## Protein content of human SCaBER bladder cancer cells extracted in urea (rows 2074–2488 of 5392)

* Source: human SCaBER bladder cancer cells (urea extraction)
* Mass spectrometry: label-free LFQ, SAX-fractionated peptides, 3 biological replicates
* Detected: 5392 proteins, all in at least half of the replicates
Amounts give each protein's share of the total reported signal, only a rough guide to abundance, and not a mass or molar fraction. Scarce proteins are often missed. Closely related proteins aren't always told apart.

| symbol | protein | share (ppm) |
| --- | --- | --- |
| RIDA | 2-iminobutanoate/2-iminopropanoate deaminase | 40 |
| ATAD3B | ATPase family AAA domain-containing protein 3B | 40 |
| RIOX2 | Ribosomal oxygenase 2 | 40 |
| HERC2 | E3 ubiquitin-protein ligase HERC2 | 40 |
| AJUBA | LIM domain-containing protein ajuba | 40 |
| POLDIP2 | Polymerase delta-interacting protein 2 | 40 |
| SAFB | Scaffold attachment factor B1 | 40 |
| KDSR | 3-ketodihydrosphingosine reductase | 40 |
| VPS16 | Vacuolar protein sorting-associated protein 16 homolog | 40 |
| NEK9 | Serine/threonine-protein kinase Nek9 | 40 |
| PLXNA1 | Plexin-A1 | 40 |
| PSMB10 | Proteasome subunit beta type-10 | 40 |
| LPCAT4 | Lysophospholipid acyltransferase LPCAT4 | 39 |
| CLCC1 | Chloride channel CLIC-like protein 1 | 39 |
| COMMD9 | COMM domain-containing protein 9 | 39 |
| UTP14A | U3 small nucleolar RNA-associated protein 14 homolog A | 39 |
| NCSTN | Nicastrin | 39 |
| SHCBP1 | SHC SH2 domain-binding protein 1 | 39 |
| MINPP1 | Multiple inositol polyphosphate phosphatase 1 | 39 |
| LPIN1 | Phosphatidate phosphatase LPIN1 | 39 |
| RASA1 | Ras GTPase-activating protein 1 | 39 |
| MRPL50 | Large ribosomal subunit protein mL50 | 39 |
| WDR75 | WD repeat-containing protein 75 | 39 |
| GUK1 | Guanylate kinase | 39 |
| SNX27 | Sorting nexin-27 | 39 |
| TSR2 | Pre-rRNA-processing protein TSR2 homolog | 39 |
| CBX1 | Chromobox protein homolog 1 | 39 |
| FBXO7 | F-box only protein 7 | 39 |
| PFDN4 | Prefoldin subunit 4 | 39 |
| YTHDC2 | 3'-5' RNA helicase YTHDC2 | 39 |
| BOLA2 | BolA-like protein 2 | 39 |
| SEC63 | Translocation protein SEC63 homolog | 39 |
| ZNF207 | BUB3-interacting and GLEBS motif-containing protein ZNF207 | 39 |
| TLE1/TLE4 | Transducin-like enhancer protein 1 | 39 |
| RFC3 | Replication factor C subunit 3 | 39 |
| GGPS1 | Geranylgeranyl pyrophosphate synthase | 39 |
| HTT | Huntingtin | 38 |
| LRRC8D | Volume-regulated anion channel subunit LRRC8D | 38 |
| KCMF1 | E3 ubiquitin-protein ligase KCMF1 | 38 |
| DDX52 | Probable ATP-dependent RNA helicase DDX52 | 38 |
| CSNK1E | Casein kinase I isoform epsilon | 38 |
| LSM14B | Protein LSM14 homolog B | 38 |
| CRBN | Protein cereblon | 38 |
| NXF1 | Nuclear RNA export factor 1 | 38 |
| THADA | tRNA (32-2'-O)-methyltransferase regulator THADA | 38 |
| WLS | Protein wntless homolog | 38 |
| SLC38A2 | Sodium-coupled neutral amino acid symporter 2 | 38 |
| ANKRD10 | Ankyrin repeat domain-containing protein 10 | 38 |
| CDK12 | Cyclin-dependent kinase 12 | 38 |
| FNDC3B | Fibronectin type III domain-containing protein 3B | 38 |
| MPV17 | Mitochondrial inner membrane protein Mpv17 | 38 |
| KIF14 | Kinesin-like protein KIF14 | 38 |
| VPS33B | Vacuolar protein sorting-associated protein 33B | 38 |
| EXOC6B | Exocyst complex component 6B | 38 |
| PPP1R13L | RelA-associated inhibitor | 38 |
| AP1M1 | AP-1 complex subunit mu-1 | 38 |
| GRWD1 | Glutamate-rich WD repeat-containing protein 1 | 38 |
| HDGFL2 | Hepatoma-derived growth factor-related protein 2 | 38 |
| CAVIN2 | Caveolae-associated protein 2 | 38 |
| ACY1 | Aminoacylase-1 | 38 |
| NBEAL2 | Neurobeachin-like protein 2 | 38 |
| FLOT2 | Flotillin-2 | 38 |
| VPS45 | Vacuolar protein sorting-associated protein 45 | 38 |
| MPI | Mannose-6-phosphate isomerase | 38 |
| CDK6 | Cyclin-dependent kinase 6 | 38 |
| DIS3 | Exosome complex exonuclease RRP44 | 38 |
| DYNC2H1 | Cytoplasmic dynein 2 heavy chain 1 | 38 |
| GBP1 | Guanylate-binding protein 1 | 38 |
| GDA | Guanine deaminase | 38 |
| SSBP1 | Single-stranded DNA-binding protein, mitochondrial | 37 |
| SSH3 | Protein phosphatase Slingshot homolog 3 | 37 |
| PRKCI | Protein kinase C iota type | 37 |
| SAMHD1 | Deoxynucleoside triphosphate triphosphohydrolase SAMHD1 | 37 |
| DDR1 | Epithelial discoidin domain-containing receptor 1 | 37 |
| ABRACL | Costars family protein ABRACL | 37 |
| NSUN5 | 28S rRNA (cytosine-C(5))-methyltransferase | 37 |
| LAMTOR5 | Ragulator complex protein LAMTOR5 | 37 |
| ELMO3 | Engulfment and cell motility protein 3 | 37 |
| EFEMP1 | EGF-containing fibulin-like extracellular matrix protein 1 | 37 |
| TANC1 | Protein TANC1 | 37 |
| ATP6V1H | V-type proton ATPase subunit H | 37 |
| UFL1 | E3 UFM1-protein ligase 1 | 37 |
| DBR1 | Lariat debranching enzyme | 37 |
| METTL13 | eEF1A lysine and N-terminal methyltransferase | 37 |
| MRPL47 | Large ribosomal subunit protein uL29m | 37 |
| STK10 | Serine/threonine-protein kinase 10 | 37 |
| NECTIN1 | Nectin-1 | 37 |
| PKP1 | Plakophilin-1 | 37 |
| IDH2 | Isocitrate dehydrogenase [NADP], mitochondrial | 37 |
| HACD3 | Very-long-chain (3R)-3-hydroxyacyl-CoA dehydratase 3 | 37 |
| CKS2 | Cyclin-dependent kinases regulatory subunit 2 | 37 |
| GABPB1 | GA-binding protein subunit beta-1 | 37 |
| CELF1 | CUGBP Elav-like family member 1 | 37 |
| DDX60L | Probable ATP-dependent RNA helicase DDX60-like | 36 |
| DGKA | Diacylglycerol kinase alpha | 36 |
| MRPS2 | Small ribosomal subunit protein uS2m | 36 |
| ISOC2 | Isochorismatase domain-containing protein 2 | 36 |
| KHSRP | Far upstream element-binding protein 2 | 36 |
| MLST8 | Target of rapamycin complex subunit LST8 | 36 |
| ZNF185 | Zinc finger protein 185 | 36 |
| EMC10 | ER membrane protein complex subunit 10 | 36 |
| PDLIM2 | PDZ and LIM domain protein 2 | 36 |
| NFIC | Nuclear factor 1 C-type | 36 |
| ELAVL1 | ELAV-like protein 1 | 36 |
| THUMPD3 | tRNA (guanine(6)-N(2))-methyltransferase THUMP3 | 36 |
| GGCX | Vitamin K-dependent gamma-carboxylase | 36 |
| DPYD | Dihydropyrimidine dehydrogenase [NADP(+)] | 36 |
| KIF13A | Kinesin-like protein KIF13A | 36 |
| NRP2 | Neuropilin-2 | 36 |
| DLG5 | Disks large homolog 5 | 36 |
| EXOC8 | Exocyst complex component 8 | 36 |
| KCTD9 | BTB/POZ domain-containing protein KCTD9 | 36 |
| FKBP15 | FK506-binding protein 15 | 36 |
| LRPAP1 | Alpha-2-macroglobulin receptor-associated protein | 36 |
| TUFT1 | Tuftelin | 36 |
| ATAD1 | Outer mitochondrial transmembrane helix translocase | 36 |
| KEAP1 | Kelch-like ECH-associated protein 1 | 36 |
| KTI12 | Protein KTI12 homolog | 36 |
| GALNT7 | N-acetylgalactosaminyltransferase 7 | 36 |
| RBM8A | RNA-binding protein 8A | 36 |
| PRMT3 | Protein arginine N-methyltransferase 3 | 35 |
| MCCC1 | Methylcrotonoyl-CoA carboxylase subunit alpha, mitochondrial | 35 |
| NUDT16 | U8 snoRNA-decapping enzyme | 35 |
| MAGEA9 | Melanoma-associated antigen 9 | 35 |
| ANKRD28 | Serine/threonine-protein phosphatase 6 regulatory ankyrin repeat subunit A | 35 |
| PARN | Poly(A)-specific ribonuclease PARN | 35 |
| RBM22 | Pre-mRNA-splicing factor RBM22 | 35 |
| MGST3 | Glutathione S-transferase 3, mitochondrial | 35 |
| ARHGAP35 | Rho GTPase-activating protein 35 | 35 |
| MAP4K5 | Mitogen-activated protein kinase kinase kinase kinase 5 | 35 |
| SRRM1 | Serine/arginine repetitive matrix protein 1 | 35 |
| CDK2 | Cyclin-dependent kinase 2 | 35 |
| FNBP1L | Formin-binding protein 1-like | 35 |
| AHCTF1 | Protein ELYS | 35 |
| LIG1 | DNA ligase 1 | 35 |
| TAB1 | TGF-beta-activated kinase 1 and MAP3K7-binding protein 1 | 35 |
| SERPINB9 | Serpin B9 | 35 |
| IKBKG | NF-kappa-B essential modulator | 35 |
| NAT1 | Arylamine N-acetyltransferase 1 | 35 |
| GOPC | Golgi-associated PDZ and coiled-coil motif-containing protein | 35 |
| DNAJB11 | DnaJ homolog subfamily B member 11 | 35 |
| SPTLC2 | Serine palmitoyltransferase 2 | 35 |
| MED17 | Mediator of RNA polymerase II transcription subunit 17 | 35 |
| CAST | Calpastatin | 35 |
| SEC24D | Protein transport protein Sec24D | 35 |
| RHOG | Rho-related GTP-binding protein RhoG | 35 |
| ZNG1C/ZNG1A/ZNG1B/… | Zinc-regulated GTPase metalloprotein activator 1C | 35 |
| CSK | Tyrosine-protein kinase CSK | 35 |
| TRMT10C | tRNA methyltransferase 10 homolog C | 35 |
| CBFB | Core-binding factor subunit beta | 35 |
| PIN1 | Peptidyl-prolyl cis-trans isomerase NIMA-interacting 1 | 35 |
| ZNF598 | E3 ubiquitin-protein ligase ZNF598 | 35 |
| RPL37A | Large ribosomal subunit protein eL43 | 35 |
| MCU | Calcium uniporter protein, mitochondrial | 35 |
| GPX8 | Probable glutathione peroxidase 8 | 35 |
| NOB1 | RNA-binding protein NOB1 | 35 |
| PRKAB2 | 5'-AMP-activated protein kinase subunit beta-2 | 35 |
| GFM2 | Ribosome-releasing factor 2, mitochondrial | 35 |
| CNP | 2',3'-cyclic-nucleotide 3'-phosphodiesterase | 35 |
| PPP2R5E | Serine/threonine-protein phosphatase 2A 56 kDa regulatory subunit epsilon isoform | 34 |
| DBT | Lipoamide acyltransferase component of branched-chain alpha-keto acid dehydrogenase complex, mitochondrial | 34 |
| ERAL1 | GTPase Era, mitochondrial | 34 |
| PTPN23 | Tyrosine-protein phosphatase non-receptor type 23 | 34 |
| NLE1 | Notchless protein homolog 1 | 34 |
| TRUB1 | Pseudouridylate synthase TRUB1 | 34 |
| INTS13 | Integrator complex subunit 13 | 34 |
| SNX33 | Sorting nexin-33 | 34 |
| CEBPZ | CCAAT/enhancer-binding protein zeta | 34 |
| TRIM21 | E3 ubiquitin-protein ligase TRIM21 | 34 |
| NHLRC2 | NHL repeat-containing protein 2 | 34 |
| URI1 | Unconventional prefoldin RPB5 interactor 1 | 34 |
| FANCD2 | Fanconi anemia group D2 protein | 34 |
| PPAN | Suppressor of SWI4 1 homolog | 34 |
| ECSIT | Evolutionarily conserved signaling intermediate in Toll pathway, mitochondrial | 34 |
| UBASH3B | Ubiquitin-associated and SH3 domain-containing protein B | 34 |
| FAM114A2 | Protein FAM114A2 | 34 |
| CORO2A | Coronin-2A | 34 |
| MOV10 | Helicase MOV-10 | 34 |
| SH3GLB1 | Endophilin-B1 | 34 |
| NDUFS8 | NADH dehydrogenase [ubiquinone] iron-sulfur protein 8, mitochondrial | 34 |
| FKBP11 | Peptidyl-prolyl cis-trans isomerase FKBP11 | 34 |
| POLR2G | DNA-directed RNA polymerase II subunit RPB7 | 34 |
| TACSTD2 | Tumor-associated calcium signal transducer 2 | 34 |
| ZC3H15 | Zinc finger CCCH domain-containing protein 15 | 34 |
| AGPAT5 | 1-acyl-sn-glycerol-3-phosphate acyltransferase epsilon | 34 |
| ITGB6 | Integrin beta-6 | 34 |
| EHBP1L1 | EH domain-binding protein 1-like protein 1 | 34 |
| NUDT15 | Nucleotide triphosphate diphosphatase NUDT15 | 34 |
| CD2AP | CD2-associated protein | 34 |
| SDAD1 | Protein SDA1 homolog | 34 |
| TMSB10 | Thymosin beta-10 | 34 |
| RNF114 | E3 ubiquitin-protein ligase RNF114 | 34 |
| SUZ12 | Polycomb protein SUZ12 | 34 |
| QNG1 | Queuosine 5'-phosphate N-glycosylase/hydrolase | 33 |
| LRRC47 | Leucine-rich repeat-containing protein 47 | 33 |
| TPM2 | Tropomyosin beta chain | 33 |
| EZH2 | Histone-lysine N-methyltransferase EZH2 | 33 |
| SEMA3B | Semaphorin-3B | 33 |
| PRPSAP2 | Phosphoribosyl pyrophosphate synthase-associated protein 2 | 33 |
| SCAF8 | SR-related and CTD-associated factor 8 | 33 |
| ATP5MG | ATP synthase F(0) complex subunit g, mitochondrial | 33 |
| SEC24B | Protein transport protein Sec24B | 33 |
| DDX28 | Probable ATP-dependent RNA helicase DDX28 | 33 |
| CDC42BPG | Serine/threonine-protein kinase MRCK gamma | 33 |
| HIBCH | 3-hydroxyisobutyryl-CoA hydrolase, mitochondrial | 33 |
| POLE | DNA polymerase epsilon catalytic subunit A | 33 |
| IRF2BP2 | Interferon regulatory factor 2-binding protein 2 | 33 |
| TRAFD1 | TRAF-type zinc finger domain-containing protein 1 | 33 |
| HERC1 | Probable E3 ubiquitin-protein ligase HERC1 | 33 |
| DHFR | Dihydrofolate reductase | 33 |
| BYSL | Bystin | 33 |
| WDR47 | WD repeat-containing protein 47 | 33 |
| LARS2 | Leucine--tRNA ligase, mitochondrial | 33 |
| ARHGAP17 | Rho GTPase-activating protein 17 | 33 |
| PRKAR1B | cAMP-dependent protein kinase type I-beta regulatory subunit | 33 |
| FKBP14 | Peptidyl-prolyl cis-trans isomerase FKBP14 | 33 |
| ATP2C1 | Calcium-transporting ATPase type 2C member 1 | 33 |
| AARS2 | Alanine--tRNA ligase, mitochondrial | 33 |
| FNDC3A | Fibronectin type-III domain-containing protein 3A | 32 |
| ARHGEF7 | Rho guanine nucleotide exchange factor 7 | 32 |
| MAPK14 | Mitogen-activated protein kinase 14 | 32 |
| CTNNAL1 | Alpha-catulin | 32 |
| VPS53 | Vacuolar protein sorting-associated protein 53 homolog | 32 |
| CERT1 | Ceramide transfer protein | 32 |
| RNMT | mRNA cap guanine-N(7) methyltransferase | 32 |
| LMAN2L | VIP36-like protein | 32 |
| ALPP | Alkaline phosphatase, placental type | 32 |
| CPOX | Oxygen-dependent coproporphyrinogen-III oxidase, mitochondrial | 32 |
| UTP25 | U3 small nucleolar RNA-associated protein 25 homolog | 32 |
| VIRMA | Protein virilizer homolog | 32 |
| CD55 | Complement decay-accelerating factor | 32 |
| IKBIP | Inhibitor of nuclear factor kappa-B kinase-interacting protein | 32 |
| USO1 | General vesicular transport factor p115 | 32 |
| ETV6 | Transcription factor ETV6 | 32 |
| HACL1 | 2-hydroxyacyl-CoA lyase 1 | 32 |
| LRP1B | Low-density lipoprotein receptor-related protein 1B | 32 |
| PEF1 | Peflin | 32 |
| GSTT1 | Glutathione S-transferase theta-1 | 32 |
| RPL14 | Large ribosomal subunit protein eL14 | 32 |
| CNTN1 | Contactin-1 | 32 |
| KIAA2013 | Uncharacterized protein KIAA2013 | 32 |
| PRKCD | Protein kinase C delta type | 32 |
| POLQ | DNA polymerase theta | 32 |
| NCDN | Neurochondrin | 32 |
| TPBG | Trophoblast glycoprotein | 32 |
| LRBA | Lipopolysaccharide-responsive and beige-like anchor protein | 32 |
| DPYSL2 | Dihydropyrimidinase-related protein 2 | 32 |
| MOCS3 | Adenylyltransferase and sulfurtransferase MOCS3 | 32 |
| LSS | Lanosterol synthase | 31 |
| NTMT1 | N-terminal Xaa-Pro-Lys N-methyltransferase 1 | 31 |
| LRRFIP1 | Leucine-rich repeat flightless-interacting protein 1 | 31 |
| PUS1 | Pseudouridylate synthase 1 homolog | 31 |
| QTRT1 | Queuine tRNA-ribosyltransferase catalytic subunit 1 | 31 |
| CIAO2B | Cytosolic iron-sulfur assembly component 2B | 31 |
| MAGEA11 | Melanoma-associated antigen 11 | 31 |
| PSAP | Prosaposin | 31 |
| TOR1AIP2 | Torsin-1A-interacting protein 2 | 31 |
| ACSL1 | Long-chain-fatty-acid--CoA ligase 1 | 31 |
| RBM15 | RNA-binding protein 15 | 31 |
| EXOSC5 | Exosome complex component RRP46 | 31 |
| DENR | Density-regulated protein | 31 |
| ACOT9 | Acyl-coenzyme A thioesterase 9, mitochondrial | 31 |
| SQSTM1 | Sequestosome-1 | 31 |
| NDE1/NDEL1 | Nuclear distribution protein nudE homolog 1 | 31 |
| RHEB | GTP-binding protein Rheb | 31 |
| TCAF1 | TRPM8 channel-associated factor 1 | 31 |
| AKAP9 | A-kinase anchor protein 9 | 31 |
| OTUD7B | OTU domain-containing protein 7B | 31 |
| CCDC50 | Coiled-coil domain-containing protein 50 | 31 |
| OVCA2 | Esterase OVCA2 | 31 |
| SDHB | Succinate dehydrogenase [ubiquinone] iron-sulfur subunit, mitochondrial | 31 |
| SCYL2 | SCY1-like protein 2 | 31 |
| KRT9 | Keratin, type I cytoskeletal 9 | 31 |
| GBP6 | Guanylate-binding protein 6 | 31 |
| GLB1 | Beta-galactosidase | 31 |
| EEA1 | Early endosome antigen 1 | 31 |
| DPH2 | 2-(3-amino-3-carboxypropyl)histidine synthase subunit 2 | 31 |
| MED1 | Mediator of RNA polymerase II transcription subunit 1 | 31 |
| ST14 | Suppressor of tumorigenicity 14 protein | 31 |
| NUDT21 | Cleavage and polyadenylation specificity factor subunit 5 | 31 |
| RAD54L2 | Helicase ARIP4 | 31 |
| PON2 | Serum paraoxonase/arylesterase 2 | 31 |
| SURF4 | Surfeit locus protein 4 | 31 |
| LGALS3 | Galectin-3 | 31 |
| STX12 | Syntaxin-12 | 30 |
| YBX3 | Y-box-binding protein 3 | 30 |
| PACSIN3 | Protein kinase C and casein kinase substrate in neurons protein 3 | 30 |
| HEXA | Beta-hexosaminidase subunit alpha | 30 |
| SETD3 | Actin-histidine N-methyltransferase | 30 |
| NCAPG | Condensin complex subunit 3 | 30 |
| ELP2 | Elongator complex protein 2 | 30 |
| ACOT13 | Acyl-coenzyme A thioesterase 13 | 30 |
| TNPO2 | Transportin-2 | 30 |
| COMMD4 | COMM domain-containing protein 4 | 30 |
| PKN2 | Serine/threonine-protein kinase N2 | 30 |
| SRP9 | Signal recognition particle 9 kDa protein | 30 |
| COPS8 | COP9 signalosome complex subunit 8 | 30 |
| FKBP8 | Peptidyl-prolyl cis-trans isomerase FKBP8 | 30 |
| RHOT2 | Mitochondrial Rho GTPase 2 | 30 |
| COPS2 | COP9 signalosome complex subunit 2 | 30 |
| FRMD8 | FERM domain-containing protein 8 | 30 |
| UFD1 | Ubiquitin recognition factor in ER-associated degradation protein 1 | 30 |
| NUDCD3 | NudC domain-containing protein 3 | 30 |
| APOOL | MICOS complex subunit MIC27 | 30 |
| ATG2A | Autophagy-related protein 2 homolog A | 30 |
| NOP9 | Nucleolar protein 9 | 30 |
| STAM2 | Signal transducing adapter molecule 2 | 30 |
| ROCK2 | Rho-associated protein kinase 2 | 30 |
| SNU13 | NHP2-like protein 1 | 30 |
| ENO2 | Gamma-enolase | 30 |
| NUCB1 | Nucleobindin-1 | 30 |
| GORASP2 | Golgi reassembly-stacking protein 2 | 30 |
| PLPBP | Pyridoxal phosphate homeostasis protein | 30 |
| COIL | Coilin | 30 |
| NEDD4 | E3 ubiquitin-protein ligase NEDD4 | 29 |
| MORC3 | MORC family CW-type zinc finger protein 3 | 29 |
| GTPBP4 | GTP-binding protein 4 | 29 |
| XRN1 | 5'-3' exoribonuclease 1 | 29 |
| CDA | Cytidine deaminase | 29 |
| DCUN1D1 | DCN1-like protein 1 | 29 |
| VPS4B | Vacuolar protein sorting-associated protein 4B | 29 |
| UBR1 | E3 ubiquitin-protein ligase UBR1 | 29 |
| AAGAB | Alpha- and gamma-adaptin-binding protein p34 | 29 |
| PLOD2 | Procollagen-lysine,2-oxoglutarate 5-dioxygenase 2 | 29 |
| GTF2B | Transcription initiation factor IIB | 29 |
| CMTR2 | Cap-specific mRNA (nucleoside-2'-O-)-methyltransferase 2 | 29 |
| MX1 | Interferon-induced GTP-binding protein Mx1 | 29 |
| DDX54 | ATP-dependent RNA helicase DDX54 | 29 |
| ATAD2 | ATPase family AAA domain-containing protein 2 | 29 |
| STAT5B | Signal transducer and activator of transcription 5B | 29 |
| CNOT10 | CCR4-NOT transcription complex subunit 10 | 29 |
| PPCS | Phosphopantothenate--cysteine ligase | 29 |
| ROCK1 | Rho-associated protein kinase 1 | 29 |
| USP11 | Ubiquitin carboxyl-terminal hydrolase 11 | 29 |
| PRRC2A | Protein PRRC2A | 29 |
| PHIP | PH-interacting protein | 29 |
| GM2A | Ganglioside GM2 activator | 29 |
| MRPL28 | Large ribosomal subunit protein bL28m | 29 |
| SCFD2 | Sec1 family domain-containing protein 2 | 29 |
| DTL | Denticleless protein homolog | 29 |
| VCPIP1 | Deubiquitinating protein VCPIP1 | 29 |
| GNL3L | Guanine nucleotide-binding protein-like 3-like protein | 29 |
| TELO2 | Telomere length regulation protein TEL2 homolog | 29 |
| KCNAB2 | Voltage-gated potassium channel subunit beta-2 | 29 |
| HPRT1 | Hypoxanthine-guanine phosphoribosyltransferase | 29 |
| NPEPL1 | Probable aminopeptidase NPEPL1 | 29 |
| SYNPO | Synaptopodin | 29 |
| UBTF | Nucleolar transcription factor 1 | 29 |
| SUGT1 | Protein SGT1 homolog | 29 |
| PITPNA | Phosphatidylinositol transfer protein alpha isoform | 29 |
| MTRR | Methionine synthase reductase | 29 |
| IDH3G | Isocitrate dehydrogenase [NAD] subunit gamma, mitochondrial | 29 |
| POLD3 | DNA polymerase delta subunit 3 | 29 |
| SRGAP2/SRGAP2B/SRGAP2C | SLIT-ROBO Rho GTPase-activating protein 2 | 29 |
| ANAPC4 | Anaphase-promoting complex subunit 4 | 29 |
| NRDC | Nardilysin | 28 |
| ARL2 | ADP-ribosylation factor-like protein 2 | 28 |
| PREPL | Prolyl endopeptidase-like | 28 |
| PLEK2 | Pleckstrin-2 | 28 |
| CIP2A | Protein CIP2A | 28 |
| ARID1A | AT-rich interactive domain-containing protein 1A | 28 |
| FAM98B | Protein FAM98B | 28 |
| RBP1 | Retinol-binding protein 1 | 28 |
| FAHD2B/FAHD2A | Oxaloacetate tautomerase FAHD2B, mitochondrial | 28 |
| NOP10 | H/ACA ribonucleoprotein complex subunit 3 | 28 |
| NDUFS7 | NADH dehydrogenase [ubiquinone] iron-sulfur protein 7, mitochondrial | 28 |
| NAA38 | N-alpha-acetyltransferase 38, NatC auxiliary subunit | 28 |
| SRGAP1 | SLIT-ROBO Rho GTPase-activating protein 1 | 28 |
| RPAP1 | RNA polymerase II-associated protein 1 | 28 |
| USP34 | Ubiquitin carboxyl-terminal hydrolase 34 | 28 |
| IFT25 | Intraflagellar transport protein 25 homolog | 28 |
| PDS5B | Sister chromatid cohesion protein PDS5 homolog B | 28 |
| SMARCD1 | SWI/SNF-related matrix-associated actin-dependent regulator of chromatin subfamily D member 1 | 28 |
| EARS2 | Nondiscriminating glutamyl-tRNA synthetase EARS2, mitochondrial | 28 |
| IMP3 | U3 small nucleolar ribonucleoprotein protein IMP3 | 28 |
| SMARCB1 | SWI/SNF-related matrix-associated actin-dependent regulator of chromatin subfamily B member 1 | 28 |
| DCPS | m7GpppX diphosphatase | 28 |
| SGPL1 | Sphingosine-1-phosphate lyase 1 | 28 |
| ABCC5 | ATP-binding cassette sub-family C member 5 | 28 |
| MOCS2 | Molybdopterin synthase catalytic subunit | 28 |
| GGCT | Gamma-glutamylcyclotransferase | 28 |
| NDOR1 | NADPH-dependent diflavin oxidoreductase 1 | 28 |
| WASHC2C/WASHC2A | WASH complex subunit 2C | 28 |
| DUSP3 | Dual specificity protein phosphatase 3 | 28 |
| CHD1L | Chromodomain-helicase-DNA-binding protein 1-like | 28 |
| KHDRBS1 | KH domain-containing, RNA-binding, signal transduction-associated protein 1 | 28 |
| TIMM17A | Mitochondrial import inner membrane translocase subunit Tim17-A | 28 |
| RBMS2 | RNA-binding motif, single-stranded-interacting protein 2 | 28 |
| RIMOC1 | RAB7A-interacting MON1-CCZ1 complex subunit 1 | 28 |
| HERC5 | E3 ISG15--protein ligase HERC5 | 28 |
| GTF3C5 | General transcription factor 3C polypeptide 5 | 28 |
| MIPEP | Mitochondrial intermediate peptidase | 28 |
| UQCRB | Cytochrome b-c1 complex subunit 7 | 28 |
| TXN2 | Thioredoxin, mitochondrial | 27 |
| SNRPD1 | Small nuclear ribonucleoprotein Sm D1 | 27 |
| MANF | Mesencephalic astrocyte-derived neurotrophic factor | 27 |
| MPST | 3-mercaptopyruvate sulfurtransferase | 27 |
| AMPD2 | AMP deaminase 2 | 27 |
| CTSB | Cathepsin B | 27 |
| PLS1 | Plastin-1 | 27 |
| CDC23 | Cell division cycle protein 23 homolog | 27 |
| MAP7D3 | MAP7 domain-containing protein 3 | 27 |
| GPATCH8 | G patch domain-containing protein 8 | 27 |
| TRAF2 | TNF receptor-associated factor 2 | 27 |
| MAP1S | Microtubule-associated protein 1S | 27 |
| EP300 | Histone acetyltransferase p300 | 27 |
| ACTR1B | Beta-centractin | 27 |
| ISY1 | Pre-mRNA-splicing factor ISY1 homolog | 27 |
| TYSND1 | Peroxisomal leader peptide-processing protease | 27 |
| KDM3A | Lysine-specific demethylase 3A | 27 |
| ZC3H7A | Zinc finger CCCH domain-containing protein 7A | 27 |
| RAB9A | Ras-related protein Rab-9A | 27 |
| NELFE | Negative elongation factor E | 27 |
| PIK3C3 | Phosphatidylinositol 3-kinase catalytic subunit type 3 | 27 |
| CWC27 | Spliceosome-associated protein CWC27 homolog | 27 |